**Interferon regulatory factor 9 (IRF9), Homo sapiens [Q00978]**

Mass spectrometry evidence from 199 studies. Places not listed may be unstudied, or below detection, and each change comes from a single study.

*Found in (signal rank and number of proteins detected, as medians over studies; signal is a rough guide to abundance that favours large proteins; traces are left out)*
  patient-derived tumoroids [#1200 of 6600 (1 study)]
  MCF7-TR cells [#930 of 3100 (1 study)]
  vertebra bone marrow [#1400 of 5400 (1 study)]
  IMR-90 cells [#1900 of 7500 (1 study)]
  pericytes (Homo sapiens with Severe acute respiratory syndrome coronavirus 2) [#2000 of 6500 (1 study)]
  pericytes (Homo sapiens with Human immunodeficiency virus 1 with Severe acute respiratory syndrome coronavirus 2) [#2100 of 6500 (1 study)]
  ovarian tumor [#2400 of 8100 (2 studies, 2100 to 2800)]
  pelvis bone marrow [#2000 of 5500 (1 study)]
  pericytes [#2200 of 6500 (1 study)]
  skull [#1600 of 3300 (1 study)]
  SCC13 cells [#1900 of 4400 (1 study)]
  skin fibroblasts [#2200 of 5700 (3 studies, 1700 to 3000)]
  HPAF-II cells [#1300 of 1900 (1 study)]
  skin tumor [#2400 of 6500 (1 study)]
  bone marrow plasma cells [#2400 of 5900 (1 study)]
  Panc 10.05 cells [#2300 of 5500 (1 study)]
  peripheral blood mononuclear cells [#2500 of 5900 (3 studies, 2200 to 4000)]
  chronic lymphocytic leukemia cells [#2100 of 4000 (2 studies, 1700 to 2500)]
  glioblastoma [#3000 of 8300 (2 studies, 2400 to 3600)]
  OCI-Ly1 cells [#3000 of 7900 (1 study)]
  breast tumor [#2600 of 5400 (2 studies, 1700 to 3600)]
  monocyte-derived mature dendritic cells [#2300 of 3800 (1 study)]
  skull bone marrow [#2400 of 4300 (1 study)]
  MCF7 and T47D cells [#3200 of 7400 (1 study)]
  RPMI 8226 cells [#2600 of 4900 (1 study)]
  dermal fibroblasts [#3300 of 7500 (2 studies, 2800 to 3700)]
  prostate cancer organoids [#3200 of 7100 (1 study)]
  MRC-5 cells [#2900 of 5900 (1 study)]
  stem cell-derived islets [#2600 of 4700 (1 study)]
  pancreas [#3000 of 6200 (1 study)]
  H226 cells [#2200 of 3100 (1 study)]
  honeycomb cyst airway [#2300 of 3500 (1 study)]
  monocyte-derived mature dendritic cells (Homo sapiens with Human alphaherpesvirus 2) [#2400 of 3800 (1 study)]
  pelvis [#2900 of 5400 (1 study)]
  iPSC-derived macrophages [#3800 of 9100 (1 study)]
  melanoma [#3100 of 6100 (2 studies, 2900 to 3300)]
  bronchoalveolar lavage fluid [#2700 of 4600 (1 study)]
  A2780 cells [#3400 of 7300 (1 study)]
  MRC-5 cells (Homo sapiens with Simian adenovirus Y25 with Severe acute respiratory syndrome coronavirus 2) [#3100 of 5900 (1 study)]
  tonsil [#2900 of 5000 (1 study)]
  H4 cells [#2900 of 5100 (1 study)]
  CD4+CCR6+ T cells [#2900 of 5000 (1 study)]
  HFFF-TERT fibroblasts (Homo sapiens with human cytomegalovirus) [#3600 of 7300 (1 study)]
  urinary bladder [#2800 of 4600 (1 study)]
  pancreatic stroma [#3100 of 5300 (1 study)]
  T cells [#3100 of 5300 (2 studies, 2400 to 3700)]
  NB4 cells [#2600 of 3800 (1 study)]
  SW1990 cells [#3600 of 7000 (1 study)]
  VL-17A cells [#3300 of 6100 (1 study)]
  vertebra [#3200 of 5700 (1 study)]
  monocyte-derived macrophages [#3300 of 5700 (2 studies, 2800 to 3700)]
  BT40 cells [#2900 of 4600 (1 study)]
  lung [#3700 of 7300 (4 studies, 3000 to 4300)]
  tumor [#3500 of 6200 (1 study)]
  colon organoids [#3800 of 7500 (1 study)]
  THP-1 macrophages [#3200 of 5200 (4 studies, 3100 to 4100)]
  THP-1 cells [#3300 of 5500 (4 studies, 3000 to 4700)]
  NCI-H929 cells [#4200 of 8500 (1 study)]
  RC-K8 cells [#4000 of 7800 (1 study)]
  U2OS cells [#4300 of 8700 (3 studies, 3700 to 6900)]
  DLD-1 cells [#3100 of 4600 (1 study)]
  hepatocytes [#3300 of 5100 (1 study)]
  CD4+ T cells [#4100 of 7700 (2 studies, 2800 to 5300)]
  HLE-B3 cells [#3200 of 4600 (1 study)]
  LS1034 cells [#4100 of 7900 (1 study)]
  MCF-7 cells [#4100 of 7400 (9 studies, middle half 2600 to 4300)]
  HT-29 cells [#4600 of 9400 (2 studies, 4400 to 4800)]
  retinal pigment epithelium [#4000 of 7100 (1 study)]
  choroid plexus organoids [#3800 of 6300 (1 study)]
  Caco-2 cells (Homo sapiens with Severe acute respiratory syndrome coronavirus 2) [#4100 of 7400 (1 study)]
  iPSC-derived astrocytes [#4000 of 6900 (2 studies, 3500 to 4500)]
  mobilized peripheral blood CD34+ cells [#4400 of 8300 (1 study)]
  hepatic stellate cells [#3900 of 6400 (1 study)]
  iPSC-derived retinal pigment epithelium [#4200 of 7600 (1 study)]
  head and neck squamous cell carcinoma tumor [#4700 of 9200 (1 study)]
  naive T cells [#3600 of 5400 (1 study)]
  colorectal tumor [#4900 of 10000 (1 study)]
  A549 cells [#4100 of 6900 (3 studies, 2600 to 5800)]
  Hs 578T cells [#3700 of 5500 (1 study)]
  BT-549 cells [#4200 of 7200 (2 studies, 4200 to 4300)]
  pleura [#3700 of 5500 (1 study)]
  bone marrow mesenchymal stromal cells [#3900 of 5800 (1 study)]
  memory T cells [#3800 of 5500 (1 study)]
  skin organoid epidermis [#4300 of 7100 (1 study)]
  Caco-2 cells [#4400 of 7400 (1 study)]
  cultured adipocytes [#3900 of 6000 (1 study)]
  HUVEC [#4000 of 6000 (1 study)]
  liver sinusoidal endothelial cells [#4300 of 6800 (1 study)]
  MDA-MB-231 cells [#4000 of 5900 (5 studies, 2600 to 5300)]
  fibroblasts [#4400 of 7300 (3 studies, 2600 to 4900)]
  valve interstitial cells [#4500 of 7600 (1 study)]
  HFFF2 cells [#4300 of 6700 (1 study)]
  exocrine pancreas parenchyma [#4100 of 5900 (1 study)]
  EA.hy926 cells [#4700 of 7900 (2 studies, 4500 to 5000)]
  DAOY cells [#4500 of 7000 (1 study)]
  synovial fibroblasts [#4200 of 6000 (1 study)]
  Calu-3 cells (Homo sapiens with Severe acute respiratory syndrome coronavirus 2) [#4700 of 7400 (2 studies, 4200 to 5100)]
  cholangiocytes [#4700 of 7500 (1 study)]
  CD34+ hematopoietic stem/progenitor cells [#4500 of 7000 (1 study)]
  MD55A3 cells [#4800 of 7700 (1 study)]
  THP-1 macrophages (Homo sapiens with Vaccinia virus) [#4700 of 7200 (1 study)]
  SK-MEL-28 cells [#5800 of 11000 (1 study)]
  mammary xenograft tumor (Homo sapiens with Mus musculus) [#5000 of 8100 (1 study)]
  metastatic pancreatic ductal adenocarcinoma tumor [#4700 of 7000 (1 study)]
  liver metastasis [#4700 of 7000 (1 study)]
  LP-1 cells [#5100 of 8100 (1 study)]
  foreskin fibroblasts [#5400 of 8800 (1 study)]
  MDA-MB-468 cells [#5400 of 8800 (2 studies, 3600 to 7100)]
  A-498 cells [#5000 of 7400 (1 study)]
  HMC3 cells [#5300 of 8200 (1 study)]
  EBC-1 cells [#4900 of 7100 (1 study)]
  osteoblasts [#4900 of 7100 (1 study)]
  breast [#5000 of 7300 (1 study)]
  fibroblasts (Homo sapiens with Murine respirovirus) [#5000 of 7300 (1 study)]
  ARPE-19 cells [#5400 of 8300 (1 study)]
  OPM-2 cells [#5600 of 8100 (1 study)]
  embryoid bodies [#6000 of 8900 (1 study)]
  lymphoma cell lines [#6100 of 9100 (1 study)]

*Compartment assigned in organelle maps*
  nucleus [NCI-H1568 cells]

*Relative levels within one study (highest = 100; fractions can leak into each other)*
  HCC70 cells 100, LCC2 cells 80, HCC1187 cells 76, HCC1937 cells 75, down to SK-BR-3 cells 24
  MCF7 cells 100, HCC1143 cells 80, HCC38 cells 59, BT-20 cells 40, down to CAL-51 cells 20
  HCC1937 cells 100, MDA-MB-453 cells 30, BT-549 cells 28, SUM185PE cells 20, down to HCC1599 cells 13
  SK-MEL-3 cells 100, RPMI-7951 cells 65, SK-MEL-1 cells 23, A375 cells 17, down to SH-4 cells 8
  COG-LL-356h cells 100, CCRF-SB cells 70, TALL-104 cells 55, CCRF-HSB-2 cells 26, down to KARPAS-45 cells 8
  Panc 10.05 cells 100, SW1990 cells 45, HPAC cells 21, AsPC-1 cells 13, down to MIA PaCa-2 cells 11

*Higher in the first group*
  6 Gy irradiation (48 h) vs untreated, in PBRM1 knockout cells [human 1BR3-hTERT immortalized fibroblasts]: 1.5× (n=2)
  gefitinib (48 h) vs untreated, both with control siRNA [human A431 epidermoid carcinoma cells]: 1.6× (n=3)
  gefitinib (48 h) vs untreated, both with BCL6 siRNA [human A431 epidermoid carcinoma cells]: 1.7× (n=3)
  NS1 G184R vs NS1 G184 virus (F103/M106 background) [human A549 cells]: quantified only in FM G184R (n=6)
  NS1 G184R vs NS1 G184 virus (dsRNA-binding mutant, F103/M106 background) [human A549 cells]: quantified only in dsRBD mutant FM G184R (n=6)
  bleomycin (60 ug/mL, 72 h) vs DMSO control [human A549 lung adenocarcinoma cells]: 1.8× (n=5)
  influenza A virus infection (18 h) vs mock [human A549 cells]: 3.3× (n=3)
  wild-type IFN-beta 1x vs mock [human A549 lung epithelial cells carrying an ISG15-promoter Renilla reporter (AIR cells)]: 5.3× (n=3)
  wild-type IFN-beta 10x vs mock [human A549 lung epithelial cells carrying an ISG15-promoter Renilla reporter (AIR cells)]: 7.8× (n=3)
  IFN-beta deltaS13 1x vs mock [human A549 lung epithelial cells carrying an ISG15-promoter Renilla reporter (AIR cells)]: 7.3× (n=3)
  IFN-beta deltaS13 10x vs mock [human A549 lung epithelial cells carrying an ISG15-promoter Renilla reporter (AIR cells)]: 10× (n=3)
  doxycycline-induced EWSR1-FLI1 knockdown vs untreated [human A673 Ewing sarcoma cells with doxycycline-inducible EWSR1-FLI1 shRNA]: 2.4× (n=3)
  TGS1 knockdown vs control shRNA [human acute myeloid leukaemia cells]: 2× (n=3)
  interferon gamma vs untreated [cultured human brain endothelial cells]: 4.3× (n=3)
  triple-negative breast tumor vs matched adjacent non-tumor tissue [surgically resected breast tissue from patients with triple-negative breast cancer]: 1.6× (n=9)
  TNFa-mix vs untreated [human Caco-2 cells]: 3× (n=6)
  ancestral SARS-CoV-2 (3 days) vs UV-inactivated ancestral virus [human Calu-3 lung adenocarcinoma cells]: 2.8× (n=3)
  ancestral SARS-CoV-2 (3 days) vs not infected [human Calu-3 lung adenocarcinoma cells]: 2.9× (n=3)
  alpha variant SARS-CoV-2 (3 days) vs not infected [human Calu-3 lung adenocarcinoma cells]: 2.7× (n=3)
  ancestral SARS-CoV-2 (7 days) vs UV-inactivated ancestral virus [human Calu-3 lung adenocarcinoma cells]: 2.3× (n=3); this study has 2 more such comparisons
  100 U interferon-beta vs vehicle at time point 7 [primary human CD4 T cells]: 2.2× (n=4)
  1000 U interferon-beta vs vehicle at time point 7 [primary human CD4 T cells]: 2.1× (n=4)
  interferon gamma (600 ng/ml, 48 h) vs DMSO vehicle control [colorectal cancer patient-derived organoid cells expanded in culture]: 5.3× (n=3)
  Torin vs DMSO [cultured human cells (FamB set)]: 1.6× (n=4)
  STM METTL3 inhibitor vs DMSO [cultured human cells]: 1.5× (n=4)
  embryoid body differentiation vs undifferentiated stem cells [embryoid bodies differentiated from human HS980 embryonic stem cells vs human HS980 embryonic stem cells]: 2× (n=3)
  polychromatophilic stage vs late basophilic stage [FACS-sorted erythroid cells from in vitro differentiation of human CD34+ hematopoietic stem and progenitor cells]: 1.9× (n=4)
  orthochromatic stage vs polychromatophilic stage [FACS-sorted erythroid cells from in vitro differentiation of human CD34+ hematopoietic stem and progenitor cells]: 1.7× (n=4)
  Sendai virus infection vs uninfected [subcellular fractions of human fibroblast cells]: 1.9× (n=3)
  Sendai virus (8 h) vs uninfected [human fibroblast cells]: 1.6× (n=2)
  YRDC knockdown vs control knockdown, both in high threonine medium [human GSC456 glioblastoma stem cells]: 1.4× (n=4)
  IL-1β vs vehicle control [human HaCaT keratinocyte cell pellets]: 2.1× (n=5)
  USP18 knockout vs wild type, both treated with IFN [human HAP1 cells]: quantified only in KO + IFN (n=3)
  IFNα2a vs untreated, in USP18 knockout [human HAP1 cells]: quantified only in KO + IFN (n=3)
  HCMV infection (48 h) vs mock, in ZAP knockout cells [human HFF-1 foreskin fibroblasts]: 1.6× (n=4)
  MG132 (from 2 h after infection) vs no MG132, in vaccinia virus infection at 12 h [human HFFF-TERT fibroblasts]: 1.6× (n=3)
  Torin2 (24 h) vs DMSO [human HMC3 microglial cells]: 2.7× (n=3)
  interferon gamma vs untreated [cultured human umbilical vein endothelial cells]: 5.2× (n=3)
  Inflachromene (5 days) vs untreated [proliferative early-passage human IMR90 lung fibroblasts]: 1.8× (n=3)
  day 17 of differentiation vs day 0 [human induced pluripotent stem cells differentiated into keratinocytes in culture]: quantified only in Day 17 (n=5)
  passage 0 vs day 17 of differentiation [human induced pluripotent stem cells differentiated into keratinocytes in culture]: 3.2× (n=5)
  CTL019 CAR-T cells (3 days) vs no CAR-T cells, non-targeting control [human JeKo-1 mantle cell lymphoma cells with CRISPR activation]: 2.3× (n=3)
  erdafitinib-resistant vs parental [human JMSU1 bladder cancer cells]: 1.5× (n=3)
  differentiation day 2 (48 h) vs proliferating myoblasts (day -1) [immortalized human KM155C25 skeletal muscle satellite cells]: 1.3× (n=3)
  differentiation day 3 (72 h) vs proliferating myoblasts (day -1) [immortalized human KM155C25 skeletal muscle satellite cells]: 1.7× (n=3)
  differentiation day 4 (96 h) vs proliferating myoblasts (day -1) [immortalized human KM155C25 skeletal muscle satellite cells]: 2.1× (n=3)
  interferon gamma vs untreated [cultured human liver endothelial cells]: 3.8× (n=3)
  MALAT1 knockdown vs negative control [human LM3 hepatocellular carcinoma cells]: quantified only in MALAT1 knockdown (n=3)
  interferon gamma vs untreated [cultured human lung endothelial cells]: 4× (n=3)
  co-culture with neural progenitor cells vs spheroids alone [human MCF-7 breast cancer cells FACS-sorted from 3D spheroids]: 2× (n=4)
  CDS2 knockout vs control sgRNA [human MCF7 breast cancer cells]: 10× (n=4)
  cytokine treatment vs untreated [human melanoma cells (total cell lysate)]: 8.1× (n=3)
  palbociclib (24 h) vs DMSO [human MM.1S multiple myeloma cells]: 1.3× (n=2)
  M1 polarization (LPS + IFN-gamma) vs M2 polarization (IL-4 + IL-13) [in vitro polarized macrophages derived from blood monocytes of healthy donors]: 2.8× (n=3)
  IFN-γ (24 h) vs no IFN-γ, both with negative control siRNA [human NCI-H1944 lung adenocarcinoma cells]: 1.3× (n=3)
  IFN-γ (48 h) vs no IFN-γ, both with negative control siRNA [human NCI-H1944 lung adenocarcinoma cells]: 1.3× (n=3)
  IFN-γ (24 h) vs no IFN-γ, both with PTP4A1 siRNA [human NCI-H1944 lung adenocarcinoma cells]: 1.3× (n=3)
  IFN-γ (48 h) vs no IFN-γ, both with PTP4A1 siRNA [human NCI-H1944 lung adenocarcinoma cells]: 1.4× (n=3)
  EZH2 inhibitor vs DMSO [human OCI-Ly8 diffuse large B cell lymphoma cells]: 1.6× (n=4)
  DOT1L inhibitor plus EZH2 inhibitor vs DMSO [human OCI-Ly8 diffuse large B cell lymphoma cells]: 2.6× (n=4)
  sotorasib (3 days) vs DMSO [human pancreatic ductal adenocarcinoma cells]: 1.9× (n=3)
  day 59 duct-like organoids vs day 13 pancreatic progenitors [pancreatic cells differentiated in vitro from human embryonic stem cell line HUES8]: 15× (n=3)
  500 nM brequinar (24 h) vs DMSO [human PaTu-8902 pancreatic cancer cells]: 1.4× (n=3)
  5 uM brequinar (24 h) vs DMSO [human PaTu-8902 pancreatic cancer cells]: 1.9× (n=3)
  500 nM brequinar (7 days) vs DMSO [human PaTu-8902 pancreatic cancer cells]: 2.4× (n=3)
  5 uM brequinar (7 days) vs DMSO [human PaTu-8902 pancreatic cancer cells]: 1.7× (n=3)
  PC3 prostate cancer cells vs benign RWPE-1 cells, both in MEM [human PC3 prostate cancer cells vs human RWPE-1 benign prostate epithelial cells]: 2.4× (n=3)
  hypoxia (1% O2, 24 h) vs normoxia (20% O2, 24 h) [primary proximal tubular epithelial cells cultured from human kidney]: 1.4× (n=3)
  day 3 vs day 0 of neuronal induction, 2D culture [human ReNcell neural stem cells differentiated into neurons]: 2.4× (n=2)
  day 8 vs day 0 of neuronal induction, 2D culture [human ReNcell neural stem cells differentiated into neurons]: 2.5× (n=2)
  day 18 vs day 0 of neuronal induction, 2D culture [human ReNcell neural stem cells differentiated into neurons]: 2.2× (n=2)
  day 3 vs day 0 of neuronal induction, 3D culture [human ReNcell neural stem cells differentiated into neurons]: 1.7× (n=2); this study has 2 more such comparisons
  CTCF degradation by IAA (12 h) vs untreated [human SEM B-cell acute lymphoblastic leukemia cells carrying an auxin-inducible degron on CTCF]: 1.4× (n=3)
  CTCF degradation by IAA (24 h) vs untreated [human SEM B-cell acute lymphoblastic leukemia cells carrying an auxin-inducible degron on CTCF]: 1.8× (n=3)
  CTCF degradation by IAA (48 h) vs untreated [human SEM B-cell acute lymphoblastic leukemia cells carrying an auxin-inducible degron on CTCF]: 2.1× (n=3)
  differentiated vs undifferentiated, wild type [human SH-SY5Y neuroblastoma cells]: quantified only in Diff WT (n=3)
  differentiation for 10 days vs undifferentiated, wild type [human SH-SY5Y neuroblastoma cells]: 3.2× (n=3)
  500 nM decitabine vs untreated [human SKOV3-IP1 ovarian cancer cells]: 4.6× (n=3)
  hypoxia vs normoxia, both at pH 6.4 [human SW1222 colorectal cancer cells]: 3.5× (n=3)
  acidic pH 6.4 vs pH 7.4, both in hypoxia [human SW1222 colorectal cancer cells]: 3.6× (n=3)
  interferon alpha (10 ng/mL, 16 h) vs untreated [human THP-1 monocytic cells]: 1.7× (n=3)
  heat-inactivated MVA (12 h) vs mock-infected (12 h) [PMA-differentiated human THP-1 macrophages]: 2.4× (n=2)
  type B3 thymoma vs type A thymoma [human thymus tissue]: quantified only in thymoma B3 (n=5)
  tRNALeu(TAA) transfection vs no tRNA, both with 100 nM camptothecin [human TOV-112D ovarian cancer cells treated with transfection reagent]: 3.1× (n=3)
  BAP1 overexpression vs control [trophoblast organoids derived from human trophoblast stem cells]: quantified only in Organoid BAP1-OE (n=3)
  temozolomide for 3 days vs untreated [human U251 glioblastoma cells under continuous temozolomide treatment]: 1.8× (n=5)
  temozolomide for 10 days vs untreated [human U251 glioblastoma cells under continuous temozolomide treatment]: 1.7× (n=5)
  temozolomide for 13 days vs untreated [human U251 glioblastoma cells under continuous temozolomide treatment]: 2.7× (n=5)
  100 mM ethanol for 48 h vs untreated [human VL-17A cells (HepG2 derivative overexpressing alcohol dehydrogenase and CYP2E1)]: 1.5× (n=5)

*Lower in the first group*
  22Rv1 prostate cancer cells vs benign RWPE-1 cells, both in MEM [human 22Rv1 prostate cancer cells vs human RWPE-1 benign prostate epithelial cells]: quantified only in RWPE-1 MEM (n=3)
  osteogenic induction for 14 days vs growth medium (day 0), mock control cells [human ASC/TERT1 adipose-derived mesenchymal stem cells carrying an empty vector]: 1.8× (n=3)
  osteogenic induction for 14 days vs growth medium (day 0), control shRNA cells [human ASC/TERT1 adipose-derived mesenchymal stem cells carrying a control shRNA vector]: 1.6× (n=3)
  BRG1 knockout after 8 months vs early time point [human HCT116 colorectal cancer cells]: 1.4× (n=2)
  CB093 (24 h) vs DMSO [human HCT-116 colon cancer cells]: 2.3× (n=4)
  vaccinia virus 6 h vs 18 h mock [human HFFF-TERT fibroblasts]: 1.4× (n=3)
  vaccinia virus 8 h vs 18 h mock [human HFFF-TERT fibroblasts]: 1.5× (n=3)
  vaccinia virus 12 h vs 18 h mock [human HFFF-TERT fibroblasts]: 1.6× (n=3)
  vaccinia virus 18 h vs 18 h mock [human HFFF-TERT fibroblasts]: 1.6× (n=3)
  narciclasine (24 h) vs DMSO [human HMC3 microglial cells]: 2.2× (n=3)
  DMAG-17 (3 days) vs untreated [proliferative early-passage human IMR90 lung fibroblasts]: 2.8× (n=3)
  iPSC 201B7 vs parental dermal fibroblasts [human induced pluripotent stem cells 201B7 vs human dermal fibroblasts HDF1388 in culture]: quantified only in Fibroblasts (n=3)
  LNCaP prostate cancer cells vs benign RWPE-1 cells, both in MEM [human LNCaP prostate cancer cells vs human RWPE-1 benign prostate epithelial cells]: quantified only in RWPE-1 MEM (n=3)
  co-culture with MDA-MB-231 cells (24 h, Transwell) vs culture alone [human MCF7 breast cancer cells]: 1.5× (n=3)
  long-term estrogen-deprived (LTED) vs parental, both serum-starved and unstimulated [human MCF7 breast cancer cells]: quantified only in parental 0 min (n=3)
  long-term estrogen-deprived (LTED) cells in their own estrogen-free medium vs parental cells in normal medium [human MCF7 breast cancer cells]: quantified only in parental (n=3)
  long-term estrogen deprivation vs parental regular medium [human MCF7 breast cancer cells]: 6.9× (n=3)
  WEHI-092 (10 µM, 24 h) vs DMSO [human MDA-MB-231 breast cancer cells]: 1.7× (n=5)
  WEHI-092 (24 h) vs DMSO [human MDA-MB-231 breast cancer cells]: 1.7× (n=5)
  PROTAC 43 (100 nM, 5 h) vs DMSO [human MV4-11 leukemia cells]: 2.5× (n=4)
  PRLX-93936 (500 nM, 10 h) vs DMSO [human PANC-1 pancreatic cancer cells]: 1.6× (n=3)
  signet ring carcinoma cells vs non-cancerous epithelial cells [laser-microdissected cells from formalin-fixed prostate tissue of a patient with signet ring cell carcinoma]: 2.3× (n=3)
  GPX1 shRNA knockdown vs non-targeting control shRNA [human T-5H-FC#1 myxoid liposarcoma model cells transduced with lentiviral shRNA, grown as adherent monolayer cultures]: 2.6× (n=3)
  TBXT-inhibiting DARPin D4 vs control DARPin E3_5, both with non-targeting sgRNA [human UM-Chor1 chordoma cells expressing Cas9]: 1.8× (n=3)
  TBXT-inhibiting DARPin D4 vs control DARPin E3_5, both with IGFBP3 knockout [human UM-Chor1 chordoma cells expressing Cas9]: 1.9× (n=3)

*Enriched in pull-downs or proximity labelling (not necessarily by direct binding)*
  V5-IRF9 pull-down vs V5-EGFP pull-down, both after IFNα [anti-V5 pull-downs from human A549 cells expressing doxycycline-induced V5-tagged proteins]: quantified only in IRF9 IFN (n=3)
  IFNAR2-TurboID vs Lyn11-GFP-TurboID, both with IFN-α2 for 60 min [streptavidin pull-downs of biotinylated proteins from human MRC-5/hTERT lung fibroblasts expressing TurboID fusions]: quantified only in IFNAR2 60 min (n=3)
  IRF9-TurboID vs TurboID-GFP, both with IFN-α2 for 20 min [streptavidin pull-downs of biotinylated proteins from human MRC-5/hTERT lung fibroblasts expressing TurboID fusions]: quantified only in IRF9 20 min (n=3)
  IRF9-TurboID vs TurboID-GFP, both with IFN-α2 for 120 min [streptavidin pull-downs of biotinylated proteins from human MRC-5/hTERT lung fibroblasts expressing TurboID fusions]: quantified only in IRF9 120 min (n=3)

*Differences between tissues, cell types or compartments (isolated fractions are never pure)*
  nucleus vs cytosol, resting cells [Homo sapiens CD4+ T cells]: 2.9× lower (n=3)
  membrane/organelle fraction vs cytosol, resting cells [Homo sapiens CD4+ T cells]: 1.8× lower (n=3)
  FOXJ1-positive vs FOXJ1-negative epithelium [laser-microdissected epithelial cells from human fallopian tube lesions and high-grade serous carcinoma]: 1.5× higher (n=25)
  immortalized HCMEC/D3 cells vs primary HBMVEC [Homo sapiens]: 2.3× higher (n=3)